# CELE_M04F3.4 – EF-hand domain-containing protein in Caenorhabditis elegans

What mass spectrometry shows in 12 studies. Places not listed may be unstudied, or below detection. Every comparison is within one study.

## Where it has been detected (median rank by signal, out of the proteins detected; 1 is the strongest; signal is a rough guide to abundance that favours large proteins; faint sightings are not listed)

• dauer larva [#1200 of 3100 (1 study)]
• larva [#1500 of 3300 (1 study)]
• whole body [#2600 of 5100 (3 studies, 1700 to 3600)]
• whole organism [#2900 of 5100 (3 studies, 1800 to 3000)]

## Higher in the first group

• single whole adult Caenorhabditis elegans worms; adult day 5 vs adult day 1: 1.8× (n=11)
• whole L1 larvae of Caenorhabditis elegans (wild type N2); UV-B (60 mJ/cm2, 6 h) vs mock treatment: 1.9× (n=5)
• whole L1 larvae of Caenorhabditis elegans lin-52(n771) mutants; UV-B (60 mJ/cm2, 6 h) vs mock treatment: 1.9× (n=5)
• insoluble protein aggregates from Caenorhabditis elegans; day 6 vs day 0, wild type: 10× (n=3)
• whole Caenorhabditis elegans worms; ufd-3 mutant vs wild type: 1.8× (n=3)
• soluble fraction of lysate from non-synchronized hsp-17 deletion Caenorhabditis elegans heated at 37 °C; added Hsp17 vs no added chaperone: 1.6× (n=4)